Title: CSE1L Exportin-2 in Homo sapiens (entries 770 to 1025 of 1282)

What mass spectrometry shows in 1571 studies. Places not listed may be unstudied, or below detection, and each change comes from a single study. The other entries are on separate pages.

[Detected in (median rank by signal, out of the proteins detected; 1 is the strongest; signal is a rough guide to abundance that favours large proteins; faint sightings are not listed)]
• WM-266-4 cells [rank 880 of 2500 (1 study)]
• monocyte-derived mature dendritic cells [rank 1100 of 3900 (1 study)]
• exocrine pancreas parenchyma [rank 880 of 2500 (1 study)]
• PEO1 cells [rank 1400 of 6300 (1 study)]
• liver spheroids [rank 1400 of 5900 (1 study)]
• colon goblet cells [rank 1500 of 6800 (1 study)]
• tumor interstitial fluid [rank 660 of 1400 (2 studies, 350 to 970)]
• myospheres [rank 890 of 2500 (1 study)]
• oral squamous cell carcinoma [rank 1200 of 4600 (1 study)]
• right atrium [rank 1300 of 5200 (2 studies, 1100 to 1500)]
• occipital artery [rank 1200 of 4200 (1 study)]
• bone marrow plasma cells [rank 1300 of 4900 (2 studies, 290 to 2300)]
• primary hepatocytes [rank 1300 of 5400 (2 studies, 1200 to 1400)]
• sensorimotor cortex [rank 1000 of 3200 (1 study)]
• monocyte-derived mature dendritic cells (Homo sapiens with Human alphaherpesvirus 2) [rank 1100 of 3900 (1 study)]
• endometrial organoids [rank 600 of 1100 (1 study)]
• vertebral bone marrow [rank 520 of 760 (1 study)]
• microglia [rank 1600 of 7200 (1 study)]
• mature monocyte-derived dendritic cells (Homo sapiens with human herpesvirus 2) [rank 1200 of 3800 (1 study)]
• epithelium overlying fibroblastic foci [rank 950 of 2500 (1 study)]
• craniopharyngioma [rank 1100 of 3600 (1 study)]
• hippocampus [rank 1200 of 4100 (4 studies, 1200 to 1400)]
• entorhinal cortex [rank 1300 of 4800 (1 study)]
• colon submucosa/wall [rank 1000 of 3000 (1 study)]
• middle temporal gyrus [rank 1100 of 3200 (1 study)]
• iPSC-derived skeletal muscle cells [rank 660 of 1200 (1 study)]
• subcutaneous adipose tissue [rank 1100 of 3100 (4 studies, 610 to 1900)]
• pancreatic stroma [rank 870 of 2000 (1 study)]
• prostate [rank 990 of 2500 (3 studies, 990 to 1700)]
• left atrium [rank 1400 of 5300 (1 study)]
• occipital cortex [rank 1200 of 3800 (1 study)]
• valve interstitial cells [rank 1800 of 7600 (1 study)]
• lung [rank 1200 of 3400 (9 studies, middle half 500 to 1500)]
• intestinal organoid monolayers (Homo sapiens with microbial community) [rank 1600 of 6300 (1 study)]
• tear fluid [rank 1200 of 3200 (2 studies, 770 to 1600)]
• muscle-tendon tissue [rank 1200 of 3000 (1 study)]
• urinary bladder [rank 1200 of 3100 (2 studies, 960 to 1400)]
• right ventricle myocardium [rank 1100 of 2600 (1 study)]
• gingiva [rank 800 of 1400 (1 study)]
• follicular fluid [rank 670 of 980 (1 study)]
• temporal lobe [rank 1300 of 3800 (1 study)]
• ovary [rank 1300 of 3600 (2 studies, 1100 to 1500)]
• thoracic aorta [rank 1800 of 6800 (1 study)]
• oral squamous cell carcinoma tissue [rank 910 of 1700 (1 study)]
• metastatic pancreatic ductal adenocarcinoma tumor [rank 1900 of 7000 (1 study)]
• left ventricle [rank 1600 of 5000 (5 studies, 790 to 1900)]
• HBLAK cells [rank 1100 of 2400 (1 study)]
• choroid plexus organoids [rank 1800 of 6300 (1 study)]
• amnion [rank 1100 of 2100 (1 study)]
• placenta [rank 940 of 1600 (3 studies, 270 to 960)]
• lymph node [rank 1100 of 2000 (1 study)]
• myocardium [rank 1300 of 2800 (1 study)]
• induced hepatocytes [rank 1800 of 5900 (1 study)]
• HCA2 fibroblasts [rank 1100 of 2000 (1 study)]
• uterine fluid [rank 1200 of 2400 (1 study)]
• thyroid [rank 1100 of 1900 (2 studies, 1000 to 1100)]
• frontal cortex [rank 1500 of 3900 (4 studies, 780 to 2200)]
• femoral artery [rank 1500 of 3600 (1 study)]
• cartilage chondrocytes [rank 1400 of 3100 (1 study)]
• air-liquid interface bronchial epithelial cultures (Homo sapiens with Rhinovirus C) [rank 1100 of 1900 (1 study)]
• kidney tubules [rank 1800 of 5000 (1 study)]
• type 2 skeletal muscle fibers [rank 1100 of 1900 (1 study)]
• motor cortex [rank 1400 of 3000 (1 study)]
• sonicate fluid [rank 1300 of 2700 (1 study)]
• left atrial appendage [rank 1200 of 2200 (1 study)]
• cerebellar cortex [rank 990 of 1500 (1 study)]
• iris [rank 1400 of 2800 (1 study)]
• thrombus [rank 1200 of 2300 (1 study)]
• right atrial appendage [rank 1600 of 3900 (1 study)]
• semen [rank 1100 of 1800 (1 study)]
• intestine [rank 1400 of 2600 (1 study)]
• mammary xenograft tumor (Homo sapiens with Mus musculus) [rank 2400 of 8100 (1 study)]
• surgical drain fluid [rank 1100 of 1700 (1 study)]
• intermediate monocytes [rank 1800 of 4100 (1 study)]
• heart [rank 1800 of 4200 (3 studies, 520 to 2600)]
• interventricular septum [rank 2100 of 5400 (1 study)]
• type 1 skeletal muscle fibers [rank 1200 of 1900 (1 study)]
• fibroblastic foci [rank 1500 of 2700 (1 study)]
• infected red blood cells (Plasmodium falciparum with Homo sapiens) [rank 1300 of 1900 (1 study)]
• medulla oblongata [rank 1600 of 2900 (1 study)]
• stratum corneum [rank 1800 of 3500 (1 study)]
• tumor-associated macrophages [rank 2100 of 4700 (2 studies, 1600 to 2700)]
• infrarenal aorta [rank 1500 of 2300 (1 study)]
• appendix [rank 1400 of 2000 (1 study)]
• gingival crevicular fluid (Homo sapiens with microbial community) [rank 1600 of 2500 (1 study)]
• rectal cancer [rank 2000 of 4000 (1 study)]
• bile duct [rank 2200 of 4600 (1 study)]
• dorsolateral prefrontal cortex [rank 1700 of 2800 (1 study)]

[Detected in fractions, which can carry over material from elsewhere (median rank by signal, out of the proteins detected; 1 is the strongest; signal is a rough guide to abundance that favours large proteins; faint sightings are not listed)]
• SHEP21N cells, membranes [rank 10 of 3200 (1 study)]
• RL95-2 cells, extracellular vesicles [rank 8 of 1400 (1 study)]
• LNCaP cells, extracellular vesicles [rank 22 of 3800 (1 study)]
• HT-1197 cells, amyloid fraction [rank 21 of 1500 (1 study)]
• P493-6 cells, membranes [rank 29 of 2700 (1 study)]
• breast cancer bone metastatic cells, Dact1 condensates [rank 20 of 1100 (1 study)]
• MDA-MB-231 cells, sheddome supernatant [rank 29 of 2100 (1 study)]
• HEK293 cells, soluble fraction [rank 42 of 4300 (1 study)]
• naive pluripotent stem cells, chromatin [rank 48 of 5600 (1 study)]
• HCT116 cells, extracellular vesicles [rank 24 of 1200 (2 studies, 8 to 41)]
• iPSC-derived cardiac fibroblast matrix, decellularized extracellular matrix [rank 53 of 5700 (1 study)]
• LoVo cells, extracellular vesicles [rank 38 of 2000 (1 study)]
• H1299 cells, nuclear inclusions [rank 57 of 3300 (1 study)]
• T47D cells, mitochondria [rank 47 of 2100 (1 study)]
• Huh7 cells, cytoplasm [rank 89 of 5700 (1 study)]
• Caco-2 cells, extracellular vesicles [rank 49 of 1700 (1 study)]
• HT-29 cells, extracellular vesicles [rank 59 of 2300 (1 study)]
• 1411H cells, culture medium [rank 40 of 990 (1 study)]
• DiFi cells, extracellular nanoparticles [rank 48 of 1300 (1 study)]
• COLO 205 cells, extracellular vesicles [rank 61 of 2100 (1 study)]
• LAPC-4 cells, extracellular vesicles [rank 100 of 5600 (1 study)]
• Ewing sarcoma xenograft tumors, plasma membrane (Homo sapiens with Mus musculus) [rank 62 of 1800 (1 study)]
• KBM-7 cells, chromatin [rank 89 of 3200 (1 study)]
• HEK293T cells, FUS droplets [rank 77 of 2400 (1 study)]
• MDA-MB-231 cells, mitochondria [rank 73 of 2100 (1 study)]
• Expi293F cells, extracellular vesicles [rank 89 of 2900 (1 study)]
• SH-SY5Y cells, cell surface [rank 81 of 2300 (1 study)]
• RT4 cells, amyloid fraction [rank 61 of 1300 (1 study)]
• prostate cancer cells, culture medium [rank 100 of 3600 (2 studies, 58 to 150)]
• dermal fibroblasts, extracellular matrix [rank 64 of 1400 (1 study)]
• HEK293T cells, lysosomes [rank 94 of 2700 (1 study)]
• rhabdomyosarcoma cells, membranes [rank 120 of 4500 (1 study)]
• pancreatic cancer stem cells, culture medium [rank 70 of 1400 (1 study)]
• HEK293 cells, cytosol [rank 89 of 2200 (2 studies, 55 to 120)]
• HT-29 cells, culture medium [rank 89 of 2200 (1 study)]
• IMR-90 cells, lysosomes [rank 72 of 1300 (1 study)]
• SiHa cells, cytoplasm [rank 94 of 2200 (1 study)]
• fetal cortex cerebroids, insoluble extracellular matrix fraction [rank 100 of 2500 (1 study)]
• COLO 205 cells, culture medium [rank 97 of 2200 (1 study)]
• SW480 cells, extracellular vesicles [rank 84 of 1600 (2 studies, 43 to 120)]
• K562 cells, NP-40-soluble fraction [rank 160 of 5400 (1 study)]
• apoptotic bodies, extracellular vesicles [rank 100 of 2200 (1 study)]
• HEK293 cells, polysome fractions 9-10 [rank 120 of 2900 (1 study)]
• SUM159PT cells, lipid droplets [rank 55 of 620 (1 study)]
• HEK293T cells, gel filtration complex fractions [rank 89 of 1500 (1 study)]
• iPSC-derived cortical neurons, insoluble fraction [rank 130 of 3200 (1 study)]
• MCF-7 cells, extracellular vesicles [rank 100 of 2100 (3 studies, 49 to 320)]
• fibroblasts, cytosol [rank 180 of 6100 (1 study)]
• LoVo cells, culture medium [rank 110 of 2100 (1 study)]
• BEAS-2B cells, cytoplasm [rank 150 of 3800 (1 study)]
• HAP1 cells, mitochondria [rank 130 of 2700 (1 study)]
• pancreatic cancer cells, culture medium [rank 90 of 1300 (1 study)]
• HIPEC cells, extracellular vesicles (Homo sapiens with Human betaherpesvirus 5) [rank 120 of 2300 (1 study)]
• fibroblasts, cytosol (Homo sapiens with Murine respirovirus) [rank 200 of 5900 (1 study)]
• U2OS cells, SDS-insoluble fraction [rank 82 of 1000 (1 study)]
• U2OS cells, mitochondria [rank 120 of 2100 (1 study)]
• JEG-3 cells, extracellular vesicles (Homo sapiens with Zika virus) [rank 110 of 1600 (1 study)]
• HCT116 cells, cytoplasm [rank 140 of 3000 (2 studies, 95 to 190)]
• MDA-MB-231 cells, culture medium [rank 140 of 2700 (3 studies, 71 to 210)]
• HEK293T cells, microsomes [rank 220 of 6400 (1 study)]
• MHCC97L cells, extracellular vesicles [rank 100 of 1500 (1 study)]
• MT-2 cells, culture medium (Homo sapiens with human T-lymphotropic virus 1) [rank 81 of 830 (1 study)]
• MDA-MB-231 cells, extracellular vesicles [rank 130 of 2000 (3 studies, 51 to 150)]
• REH cells, nucleus [rank 110 of 1400 (1 study)]
• T128 cells, cell surface [rank 160 of 2800 (1 study)]
• HPDE cells, culture medium [rank 130 of 2000 (1 study)]
• HIPEC cells, extracellular vesicles [rank 140 of 2200 (1 study)]
• pancreatic cancer cell lines, culture medium [rank 200 of 4100 (1 study)]
• MIA PaCa-2 cells, cell surface [rank 110 of 1300 (1 study)]
• MIA PaCa-2 cells, membranes [rank 150 of 2300 (1 study)]
• brain microvascular endothelial cells, culture medium [rank 130 of 1700 (1 study)]
• MDA-MB-231 cells, cytosol [rank 200 of 4200 (1 study)]
• SU-DHL-5 cells, chromatin [rank 180 of 3400 (1 study)]
• HEK293F cells, cytosol [rank 170 of 2900 (1 study)]
• MHCC97L cells, culture medium [rank 110 of 1100 (1 study)]
• PANC-1 cells, cell surface [rank 120 of 1400 (1 study)]
• neutrophils, cytosol [rank 130 of 1500 (1 study)]
• lung cancer cell lines, culture medium [rank 210 of 4100 (1 study)]
• MHCCLM3 cells, extracellular vesicles [rank 130 of 1500 (1 study)]
• glioblastoma cells, culture medium [rank 160 of 2300 (2 studies, 120 to 200)]
• HEK293T cells, culture medium [rank 130 of 1600 (1 study)]
• PNT2 cells, membranes [rank 190 of 3000 (1 study)]
• HEK293 cells, culture medium [rank 160 of 1900 (2 studies, 140 to 170)]
• Caco-2 cells, membranes [rank 190 of 2600 (1 study)]
• trophectoderm stem cells, nanovesicles [rank 170 of 2100 (1 study)]
• HCT116 cells, membranes [rank 210 of 3100 (2 studies, 170 to 250)]
• iPSC-derived motor neurons, synaptosomes [rank 220 of 3300 (1 study)]
• HEK293F cells, cytoplasm [rank 290 of 5700 (1 study)]
• MIHA cells, extracellular vesicles [rank 160 of 1800 (1 study)]
• Huh7 cells, culture medium [rank 150 of 1400 (1 study)]
• MEG-01 cells, secretome [rank 190 of 2300 (1 study)]
• metastatic melanoma tissue, extracellular vesicles [rank 310 of 6000 (1 study)]
• 786-O cells, extracellular vesicles [rank 110 of 690 (1 study)]
• HNSCC cell lines, culture medium [rank 220 of 3000 (1 study)]
• HCT116 cells, culture medium [rank 200 of 2400 (2 studies, 81 to 320)]
• RPMI 8226 cells, cell surface [rank 220 of 2900 (2 studies)]
• 16HBE14o- cells, extracellular vesicles [rank 120 of 830 (1 study)]
• MCF-12F cells, mitochondria [rank 190 of 2100 (1 study)]
• Jurkat cells, extracellular vesicles [rank 230 of 3100 (2 studies, 140 to 320)]
• MDA-MB-231 cells, nucleus [rank 290 of 4600 (1 study)]
• Caco-2 cells, culture medium [rank 200 of 2100 (2 studies, 110 to 280)]
• SUIT-2 cells, culture medium [rank 190 of 1900 (1 study)]
• BxPC-3 cells, extracellular vesicles (Homo sapiens with Rattus norvegicus) [rank 140 of 960 (1 study)]
• brain microvascular endothelial cells, extracellular vesicles (Homo sapiens with Escherichia coli) [rank 150 of 1200 (1 study)]
• cardiac progenitor cells, extracellular vesicles [rank 140 of 1100 (1 study)]
• HCA2 fibroblasts, cytosol [rank 77 of 300 (1 study)]
• SK-OV-3 cells, extracellular vesicles [rank 160 of 1200 (1 study)]
• LN-18 cells, culture medium [rank 100 of 510 (1 study)]
• primary NK cells, extracellular vesicles [rank 190 of 1700 (1 study)]
• keratinocytes, integrin adhesion complexes [rank 180 of 1500 (1 study)]
• plasma cells, cell surface [rank 280 of 3500 (1 study)]
• colorectal cancer cell lines, culture medium [rank 300 of 4100 (1 study)]
• U937 cells, culture medium [rank 220 of 2100 (1 study)]
• KM12L4a cells, culture medium [rank 250 of 2700 (1 study)]
• IMR-90 cells, insoluble fraction [rank 420 of 7300 (1 study)]
• JEG-3 cells, extracellular vesicles [rank 200 of 1600 (1 study)]
• HUVEC, culture medium [rank 270 of 3100 (1 study)]
• BxPC-3 cells, culture medium [rank 250 of 2600 (1 study)]
• K562 cells, lysosomal insoluble fraction [rank 300 of 3600 (1 study)]
• U2OS cells, nucleus [rank 280 of 3100 (1 study)]
• brain microvascular endothelial cells, extracellular vesicles [rank 200 of 1500 (3 studies, 44 to 410)]
• MDA-MB-468 cells, culture medium [rank 260 of 2400 (1 study)]
• MDA-MB-231 cells, cell surface [rank 110 of 450 (1 study)]
• kidney organoids, cellular fraction [rank 340 of 4100 (1 study)]
• H522 cells, culture medium [rank 180 of 1300 (1 study)]
• AMO-1 cells, cell surface [rank 270 of 2600 (3 studies, 240 to 310)]
• KOPN-8 cells, cell surface [rank 240 of 2100 (1 study)]
• MCF10A cells, extracellular vesicles [rank 210 of 1500 (2 studies, 140 to 280)]
• HUVEC, extracellular matrix deposit [rank 220 of 1700 (1 study)]
• SH-SY5Y cells, plasma membrane [rank 370 of 4600 (1 study)]
• PC-3 cells, extracellular vesicles [rank 170 of 1000 (3 studies, 30 to 210)]
• cancer-associated fibroblasts, culture medium [rank 350 of 4100 (1 study)]
• IMR-5 cells, plasma membrane [rank 380 of 4500 (1 study)]
• BLaER1 cells, chromatin [rank 390 of 4800 (1 study)]
• DOK cells, migrasomes [rank 270 of 2300 (1 study)]
• K562 cells, extracellular vesicles [rank 240 of 1700 (2 studies, 22 to 460)]
• IGR37 cells, insoluble secretome fraction [rank 120 of 420 (1 study)]
• NCI-H358 cells in decellularized lung scaffold, extracellular matrix extract (Homo sapiens with Rattus norvegicus) [rank 310 of 3000 (1 study)]
• MCF7 cells, cytosol [rank 160 of 810 (1 study)]
• 16HBE14o- cells, microvesicles [rank 360 of 3800 (1 study)]
• NGP cells, plasma membrane [rank 430 of 5500 (1 study)]
• ARPE-19 cells, extracellular vesicles [rank 240 of 1700 (1 study)]
• H1975 cells, culture medium [rank 200 of 1200 (1 study)]
• HS-5 cells, culture medium [rank 260 of 1900 (1 study)]
• MM.1S cells, cell surface [rank 320 of 2900 (1 study)]
• pancreatic cancer cell lines, nucleus [rank 320 of 2800 (1 study)]
• AGS cells, extracellular vesicles (Homo sapiens with Helicobacter pylori) [rank 240 of 1600 (1 study)]
• BV-173 cells, cell surface [rank 310 of 2500 (1 study)]
• vascular smooth muscle cells, extracellular vesicles [rank 390 of 3900 (1 study)]
• liver, low-speed pellet [rank 380 of 3600 (1 study)]
• MCF7 cells, membrane and organelle fraction [rank 280 of 1800 (1 study)]
• A431 cells, culture medium [rank 220 of 1100 (1 study)]
• MIA PaCa-2 cells, culture medium [rank 340 of 2600 (2 studies, 280 to 410)]
• trophectoderm stem cells, extracellular vesicles [rank 320 of 2300 (1 study)]
• AC16 cells, extracellular vesicles [rank 310 of 2000 (1 study)]
• cerebral cortex, synaptoneurosomes [rank 510 of 5400 (1 study)]
• induced pluripotent stem cells, culture medium [rank 280 of 1600 (1 study)]
• brain white matter, myelin [rank 480 of 4600 (1 study)]
• H1703 cells, culture medium [rank 240 of 1100 (1 study)]
• HBEC34-KT cells, culture medium [rank 520 of 5000 (1 study)]
• HEK293 cells, nucleoplasm [rank 450 of 3700 (2 studies, 190 to 710)]
• BEL-1 cells, cell surface [rank 360 of 2300 (1 study)]
• virions (Zaire ebolavirus with Homo sapiens) [rank 430 of 3300 (1 study)]
• kidney organoids, extracellular matrix [rank 450 of 3500 (1 study)]
• HEK293 cells, polysome fractions 11-20 [rank 370 of 2300 (1 study)]
• RKO cells, culture medium [rank 370 of 2200 (1 study)]
• SK-N-BE(2)-C cells, plasma membrane [rank 550 of 4900 (1 study)]
• brain microvessels, microvessels [rank 320 of 1600 (1 study)]